## Homo sapiens PCYT2 (Ethanolamine-phosphate cytidylyltransferase) (entries 1 to 255 of 766)

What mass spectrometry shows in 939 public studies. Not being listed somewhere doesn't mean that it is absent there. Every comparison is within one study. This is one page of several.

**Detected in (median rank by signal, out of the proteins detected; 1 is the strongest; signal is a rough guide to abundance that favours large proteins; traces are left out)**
perirhinal cortex — no. 250 of 4900 (1 study)
VL-17A cells — no. 500 of 6100 (1 study)
CA1 region of hippocampus — no. 470 of 5300 (1 study)
sperm — no. 400 of 2600 (9 studies, middle half 360 to 590)
entorhinal cortex — no. 570 of 4800 (1 study)
primary hepatocytes — no. 650 of 4900 (3 studies, 560 to 780)
kidney tubules — no. 690 of 5000 (1 study)
seminal vesicle — no. 420 of 1800 (1 study)
C3A cells — no. 600 of 3400 (1 study)
hepatocytes — no. 610 of 3500 (7 studies, 530 to 1300)
liver — no. 710 of 4700 (19 studies, middle half 650 to 820)
adipocytes — no. 650 of 3700 (2 studies, 570 to 730)
LS180 cells — no. 1100 of 11000 (1 study)
substantia nigra — no. 780 of 5000 (2 studies, 700 to 860)
lens — no. 330 of 880 (2 studies, 270 to 390)
HepG2 cells — no. 910 of 6000 (20 studies, middle half 750 to 1100)
Mono-Mac-6 cells — no. 940 of 6000 (1 study)
cultured adipocytes — no. 970 of 6000 (1 study)
intestinal organoid monolayers (Homo sapiens with microbial community) — no. 1000 of 6300 (1 study)
LX-2 cells — no. 1100 of 7300 (2 studies, 1000 to 1200)
kidney tubulointerstitium — no. 1100 of 6800 (1 study)
liver spheroids — no. 810 of 3700 (2 studies, 800 to 810)
brainstem — no. 840 of 4000 (1 study)
hippocampus — no. 860 of 4200 (3 studies, 360 to 1100)
MM6 cells — no. 1000 of 5900 (1 study)
hippocampal graft (Homo sapiens with Mus musculus) — no. 1200 of 7600 (1 study)
mammary epithelial and breast cancer cell lines — no. 940 of 4300 (1 study)
SGBS preadipocytes — no. 750 of 2600 (1 study)
Ewing sarcoma cells — no. 1300 of 7300 (1 study)
HepAD38 cells — no. 1000 of 4400 (1 study)
UT-7 cells — no. 1200 of 5900 (1 study)
SW480 and SW620 cells — no. 920 of 3700 (1 study)
Purkinje cells — no. 890 of 3400 (1 study)
cervical squamous cell carcinoma cells — no. 1200 of 6300 (1 study)
GP2d cells — no. 1200 of 6200 (1 study)
Huh7 cells — no. 1300 of 7300 (10 studies, middle half 960 to 2800)
frontal cortex — no. 940 of 3700 (5 studies, 840 to 1700)
SaOS-2 cells — no. 1300 of 7000 (1 study)
hepatocyte spheroids — no. 880 of 3200 (3 studies, 610 to 980)
MNT-1 cells — no. 1200 of 5800 (2 studies, 940 to 1500)
telencephalic organoids — no. 1200 of 5900 (1 study)
iPSC-derived astrocytes (Homo sapiens with JC polyomavirus) — no. 1400 of 7600 (1 study)
adipose tissue mast cells — no. 880 of 3000 (1 study)
Hep3B2.1-7 cells — no. 1300 of 6600 (1 study)
BT-474 cells — no. 1300 of 5800 (4 studies, 840 to 2000)
MEG-01 cells — no. 1400 of 7300 (2 studies, 880 to 2000)
CaOV3 cells — no. 1200 of 5000 (1 study)
KM12C cells — no. 1400 of 6800 (1 study)
skin mast cells — no. 940 of 2900 (1 study)
CHME3 cells — no. 1100 of 3800 (1 study)
intestinal epithelial cell monolayers — no. 1300 of 5500 (1 study)
premotor cortex — no. 1100 of 3700 (1 study)
HFFF2 cells — no. 1400 of 6700 (1 study)
jejunal enterocytes — no. 1400 of 6200 (1 study)
left ventricle myocardium — no. 930 of 2700 (2 studies, 830 to 1000)
keratinocytes — no. 1200 of 4200 (3 studies, 1100 to 2000)
HCCLM3 cells — no. 1400 of 5800 (1 study)
hepatic progenitor cells — no. 1000 of 3400 (1 study)
hematopoietic stem cells — no. 1100 of 3500 (1 study)
SK-MEL-28 cells — no. 1900 of 11000 (1 study)
semen — no. 760 of 1800 (1 study)
cerebral cortex — no. 1300 of 5500 (5 studies, 1000 to 1500)
brown adipocytes — no. 1000 of 3100 (1 study)
SNU-387 cells — no. 1400 of 6300 (2 studies, 810 to 2100)
white matter — no. 1100 of 3600 (3 studies, 960 to 1200)
SW620 cells — no. 1500 of 6500 (5 studies, 1300 to 2300)
KM12L4a cells — no. 1400 of 5600 (1 study)
SK-BR-3 cells — no. 1400 of 5600 (3 studies, 1100 to 2300)
mesangial cells — no. 1500 of 6800 (1 study)
pancreatic β-like cell spheroids — no. 900 of 2400 (1 study)
GAMG cells — no. 1600 of 7000 (2 studies, 1300 to 1800)
LS174T cells — no. 1300 of 4700 (2 studies, 1100 to 1500)
Huh7 cells (Homo sapiens with MERS coronavirus) — no. 1500 of 6900 (1 study)
MRC-5 cells — no. 1400 of 5900 (1 study)
SW1463 cells — no. 1800 of 8600 (1 study)
olfactory bulb — no. 1000 of 3000 (2 studies, 930 to 1200)
bronchoalveolar lavage fluid — no. 1300 of 4600 (1 study)
myocardium — no. 1000 of 2800 (1 study)
left ventricle — no. 1400 of 5000 (5 studies, 1100 to 1400)
brain — no. 1300 of 4700 (5 studies, 500 to 2000)
Tig120 fibroblasts — no. 1100 of 3500 (1 study)
SCC13 cells — no. 1300 of 4400 (1 study)
SET-2 cells — no. 1500 of 5900 (1 study)
heart left ventricle — no. 1500 of 5500 (3 studies, 1000 to 1700)
Huh-7 Lunet cells — no. 1000 of 2700 (1 study)
gingival fibroblasts (Homo sapiens with Human alphaherpesvirus 1) — no. 1400 of 5200 (1 study)
kidney — no. 1200 of 3900 (5 studies, 800 to 1500)
OE19 cells — no. 1100 of 3200 (1 study)
osteoblasts — no. 1700 of 7100 (1 study)
heart — no. 1300 of 4300 (2 studies)
RS4;11 cells — no. 1500 of 5800 (1 study)
enteroids — no. 1600 of 6300 (1 study)
nasal mucosa — no. 1300 of 4000 (1 study)
OPM-2 cells — no. 1800 of 8100 (1 study)
dorsolateral prefrontal cortex — no. 1100 of 2800 (1 study)
metastatic pancreatic ductal adenocarcinoma tumor — no. 1700 of 7000 (1 study)
SNU-423 cells — no. 1600 of 6600 (1 study)
blood platelets — no. 1200 of 3700 (2 studies, 1000 to 1500)
MRC-5 cells (Homo sapiens with Simian adenovirus Y25 with Severe acute respiratory syndrome coronavirus 2) — no. 1600 of 5900 (1 study)
LNCaP cells — no. 1600 of 6100 (6 studies, 1300 to 3200)
HMC3 cells — no. 1800 of 8100 (2 studies, 1700 to 2000)
jejunal mucosa — no. 1600 of 6400 (1 study)
Huh7 cells (Homo sapiens with SARS coronavirus) — no. 1700 of 6500 (1 study)
PL-21 cells — no. 1600 of 5700 (1 study)
Merkel cell carcinoma xenograft tumor (Homo sapiens with Mus musculus) — no. 2100 of 11000 (1 study)
small intestine epithelium — no. 620 of 890 (1 study)
dentate gyrus — no. 1500 of 4900 (1 study)
K562 cells — no. 1600 of 6000 (20 studies, middle half 1200 to 1900)
pancreatic tumor epithelium — no. 1200 of 3200 (1 study)
THP-1 macrophages (Homo sapiens with Vaccinia virus) — no. 1800 of 7200 (1 study)
U-87 MG cells — no. 1500 of 5200 (2 studies, 1200 to 1800)
differentiated neural progenitor cells — no. 1600 of 5900 (1 study)
pancreatic duct-like organoids — no. 1500 of 5200 (2 studies, 1500 to 1600)
right atrium — no. 1500 of 5200 (2 studies, 1400 to 1600)
mesenchymal stem cells — no. 1800 of 6900 (2 studies, 1000 to 2500)
BT12 cells — no. 1000 of 2400 (1 study)
skin-derived mast cells — no. 1400 of 4100 (1 study)
prefrontal cortex — no. 870 of 1600 (3 studies, 600 to 1500)
thoracic aorta — no. 1800 of 6800 (1 study)
Caco-2 cells — no. 1500 of 4900 (6 studies, 820 to 2000)
interventricular septum — no. 1600 of 5400 (1 study)
bone marrow mesenchymal stem cells — no. 1400 of 4400 (2 studies, 1000 to 1800)
olfactory neuroepithelial cells — no. 1200 of 2900 (1 study)
MOLM-13 cells — no. 1700 of 5800 (3 studies, 1500 to 3000)
pancreatic islets — no. 1700 of 5800 (2 studies, 1600 to 1700)
temporal cortex — no. 1500 of 4800 (2 studies, 1200 to 1800)
kidney cortex — no. 1200 of 3100 (3 studies, 520 to 1300)
U937 cells — no. 1700 of 5800 (5 studies, 1000 to 1900)
femoral artery — no. 1300 of 3600 (1 study)
amygdala — no. 910 of 1700 (1 study)
trigeminal ganglion — no. 1100 of 2300 (1 study)
cerebellum — no. 1300 of 3700 (5 studies, 960 to 1800)
liver metastasis — no. 1900 of 7000 (1 study)
SK-HEP-1 cells — no. 1300 of 3600 (1 study)
iPSC-derived astrocytes — no. 1900 of 6900 (2 studies, 1600 to 2100)
choroid plexus organoids — no. 1800 of 6300 (1 study)
HepaRG cells — no. 1100 of 2200 (3 studies, 880 to 1200)
iPSC-derived dopaminergic neurons — no. 2100 of 8800 (1 study)
skin tumor — no. 1800 of 6500 (1 study)
small airway — no. 1200 of 2600 (1 study)
MV4-11 cells — no. 1900 of 6700 (5 studies, 480 to 2600)
BT-549 cells — no. 1900 of 7000 (3 studies, 1800 to 2900)
induced hepatocytes — no. 1700 of 5900 (1 study)
KM12SM cells — no. 1900 of 6700 (1 study)
MD55A3 cells — no. 2000 of 7700 (1 study)
T47D cells — no. 1700 of 5600 (5 studies, 990 to 2800)
pancreatic neuroendocrine neoplasm — no. 1900 of 7000 (1 study)
SIG-M5 cells — no. 1800 of 5800 (1 study)
BEAS-2B cells — no. 1700 of 5100 (2 studies, 1200 to 2200)
SNU-C5 cells (Homo sapiens with Escherichia coli) — no. 2200 of 9100 (1 study)
Kasumi-1 cells — no. 1600 of 4500 (3 studies, 1500 to 1800)
SW480 cells — no. 1900 of 6700 (8 studies, middle half 1800 to 2200)
U251 cells — no. 1700 of 5400 (3 studies, 1700 to 3700)
sensorimotor cortex — no. 1300 of 3200 (1 study)
Ramos cells — no. 1700 of 5500 (4 studies, 1200 to 2200)
limbal epithelial stem cells — no. 1500 of 4100 (1 study)
ME-1 cells — no. 1800 of 5800 (1 study)
breast — no. 1800 of 5900 (3 studies, 1800 to 3400)
A-498 cells — no. 1700 of 5300 (2 studies, 1400 to 2100)
skeletal muscle fibers — no. 1100 of 2300 (2 studies, 870 to 1400)
cortical organoids — no. 1600 of 4900 (4 studies, 1500 to 2000)
left atrium — no. 1700 of 5300 (1 study)
HMy2.C1R cells — no. 2100 of 7700 (1 study)
H460 cells — no. 1900 of 6500 (1 study)
colorectal cancer organoids — no. 1900 of 6300 (2 studies, 1200 to 2600)
SW1990 cells — no. 2000 of 7000 (1 study)
Panc 10.05 cells — no. 1800 of 5500 (1 study)
middle temporal gyrus — no. 1400 of 3200 (1 study)
Huh7 cells (Homo sapiens with Severe acute respiratory syndrome coronavirus 2) — no. 1800 of 5900 (2 studies, 1700 to 2000)
JeKo-1 cells — no. 1800 of 5500 (1 study)
T24 cells — no. 2100 of 7700 (2 studies, 1700 to 2500)
pancreas — no. 1900 of 6200 (3 studies, 1600 to 3800)
AsPC-1 cells — no. 1800 of 5300 (2 studies, 1500 to 2000)
podocytes — no. 1300 of 2900 (1 study)
LNCaP AI cells — no. 2000 of 6700 (1 study)
right ventricle myocardium — no. 1200 of 2600 (1 study)
MFM223 and MDA-MB-231 cells — no. 2000 of 6900 (1 study)
midbrain organoids — no. 1900 of 6300 (1 study)
imBMEP-A cells — no. 1400 of 3500 (1 study)
testis — no. 1500 of 3900 (2 studies, 890 to 2100)
mammary xenograft tumor (Homo sapiens with Mus musculus) — no. 2200 of 8100 (1 study)
SNU-C5 cells — no. 2200 of 8000 (1 study)
tumor — no. 1900 of 6200 (1 study)
patient-derived glioblastoma cells — no. 1600 of 4100 (1 study)
AML cells — no. 1900 of 6200 (2 studies, 1400 to 2500)
ML-2 cells — no. 1900 of 5800 (1 study)
subcutaneous adipose tissue — no. 1500 of 3900 (3 studies, 600 to 2000)
cholangiocytes — no. 2100 of 7500 (1 study)
HT-29 cells — no. 2100 of 7100 (6 studies, 1300 to 2700)
CD4+ CAR-T cells — no. 1800 of 5100 (1 study)
motor cortex — no. 1400 of 3000 (1 study)
patient-derived tumoroids — no. 2000 of 6600 (1 study)
SCaBER cells — no. 1800 of 5400 (1 study)
jejunal enteroids — no. 2100 of 6700 (1 study)
NCI-H2030 cells — no. 1900 of 5600 (2 studies, 1600 to 2200)
OCI-AML3 cells — no. 1700 of 4300 (3 studies, 1200 to 2200)
VCaP cells — no. 2000 of 6300 (2 studies, 1500 to 2500)
low-grade serous ovarian cancer cells — no. 1500 of 3400 (1 study)
skeletal muscle — no. 1300 of 2700 (11 studies, middle half 1100 to 1600)
bile — no. 1100 of 2000 (2 studies, 1000 to 1200)
iPSC-derived cardiomyocytes — no. 2000 of 6100 (6 studies, 1500 to 5600)
GSC456 glioblastoma stem cells — no. 2100 of 7000 (1 study)
parietal cortex — no. 1500 of 3700 (1 study)
KG-1 cells — no. 2000 of 6000 (1 study)
Panc-1 cells — no. 2000 of 6200 (6 studies, 1400 to 2500)
143B cells — no. 1700 of 4500 (1 study)
TEX cells — no. 2100 of 6800 (1 study)
Jurkat cells — no. 2100 of 6800 (11 studies, middle half 1800 to 2600)
2-cell embryo — no. 2000 of 6100 (1 study)
WM239A cells — no. 2200 of 7200 (1 study)
exocrine pancreas — no. 2000 of 5800 (2 studies, 1400 to 2500)
SEM cells — no. 2300 of 8100 (1 study)
foreskin fibroblasts — no. 1400 of 3000 (3 studies, 1300 to 1400)
head and neck squamous cell carcinoma tumor — no. 2500 of 9200 (1 study)
melanoma — no. 2200 of 7300 (3 studies, 1300 to 2200)
glioblastoma cells — no. 2100 of 6800 (4 studies, 1100 to 2800)
hepatocyte-like cells — no. 1500 of 3300 (1 study)
anterior lens capsule — no. 1900 of 5500 (1 study)
MCF7 and T47D cells — no. 2300 of 7400 (1 study)
colon organoids — no. 1500 of 3300 (3 studies, 1100 to 1900)
pericytes — no. 2100 of 6500 (1 study)
U1 cells (Homo sapiens with Human immunodeficiency virus 1) — no. 2100 of 6400 (1 study)
blood — no. 1500 of 3400 (1 study)
hCMEC/D3 cells — no. 2000 of 5500 (2 studies, 1900 to 2000)
dermal lymphatic endothelial cells — no. 1800 of 4600 (1 study)
retinal pigment epithelium — no. 2200 of 7100 (1 study)
THP-1 cells (Homo sapiens with Semliki Forest virus) — no. 1900 of 4900 (1 study)
mobilized peripheral blood CD34+ cells — no. 2400 of 8300 (1 study)
Mast97 cells — no. 2500 of 8700 (1 study)
placenta barrier model — no. 2200 of 7000 (1 study)
tumor pericytes — no. 2000 of 5600 (1 study)
cerebral organoids — no. 2100 of 6100 (7 studies, 1700 to 3800)
SK-N-BE(2) cells — no. 2300 of 7600 (1 study)
ABC-1 cells — no. 1600 of 3300 (1 study)
dermal fibroblasts — no. 2000 of 5700 (6 studies, 1100 to 3400)
Caco-2 cells (Homo sapiens with Severe acute respiratory syndrome coronavirus 2) — no. 1900 of 5100 (4 studies, 1300 to 3100)
H1299 cells — no. 2300 of 7500 (2 studies, 2300 to 2400)
bone marrow stromal stem cells — no. 1600 of 3700 (1 study)
double-positive cells — no. 2100 of 5800 (1 study)
bone marrow plasma cells — no. 1800 of 4400 (2 studies, 1600 to 2000)
kidney tubular epithelial cells — no. 2600 of 9200 (1 study)
nasal epithelium ALI culture — no. 1800 of 4300 (1 study)
MM.1S cells — no. 2100 of 5900 (7 studies, 1800 to 2700)
bronchial epithelial cells (Homo sapiens with Severe acute respiratory syndrome coronavirus 2) — no. 2000 of 5400 (1 study)
92-1 cells — no. 1500 of 2900 (1 study)
RPMI-8226 cells — no. 2200 of 6200 (2 studies, 1900 to 2500)
aortic valve — no. 1700 of 3800 (1 study)
CD8+ CAR-T cells — no. 2200 of 6400 (1 study)
MCF-7 cells — no. 2200 of 6400 (21 studies, middle half 1800 to 2900)
bronchial epithelial cells — no. 2100 of 5500 (1 study)
cartilage chondrocytes — no. 1600 of 3100 (1 study)
neuroepithelial stem cells — no. 1600 of 3200 (1 study)
iPSC-derived microglia — no. 2200 of 6500 (3 studies, 2100 to 2700)
RERF-LC-KJ cells — no. 1600 of 3300 (1 study)
leukemic stem/progenitor cells — no. 2500 of 7800 (1 study)